# CCR4-NOT transcription complex subunit 9 (ntl-9) in Caenorhabditis elegans [Q18224]

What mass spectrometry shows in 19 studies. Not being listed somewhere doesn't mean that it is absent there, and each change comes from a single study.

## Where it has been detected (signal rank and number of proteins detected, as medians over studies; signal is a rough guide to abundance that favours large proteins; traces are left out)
- young adult: rank 1200 of 5400 (1 study)
- gonad: rank 1200 of 2500 (1 study)
- whole animal: rank 1700 of 4700 (4 studies, 1500 to 2200)
- larva: rank 1500 of 3300 (1 study)
- whole body: rank 2000 of 5100 (4 studies, 1500 to 2400)
- dauer larva: rank 1600 of 3100 (1 study)
- adult worm: rank 1400 of 2100 (1 study)
- whole organism: rank 2100 of 4800 (4 studies, 1400 to 3200)

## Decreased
- single whole adult Caenorhabditis elegans worms; adult day 5 vs adult day 1: 1.7x (n=11)
- soluble fraction of lysate from non-synchronized hsp-17 deletion Caenorhabditis elegans heated at 37 °C; added Hsp17 vs no added chaperone: 1.5x (n=4)
- whole adult C. elegans worms; daf-2(e1370) vs wild type, both at day 15 of adulthood: 2x (n=4)

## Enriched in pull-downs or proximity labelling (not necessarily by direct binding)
- GFP-Trap pull-downs from Caenorhabditis elegans; GCN-1 pull-down vs N2 control: quantified only in GCN-1 IP (n=3)
- TurboID proximity-labelling pull-downs from adult Caenorhabditis elegans; TurboID::PRG-1 pull-down vs TurboID::PIE-1 3'UTR control: 4x (n=3)

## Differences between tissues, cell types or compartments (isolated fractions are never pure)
- Caenorhabditis elegans; gonad vs intestine, single-worm tissue: 9.5x higher (n=6)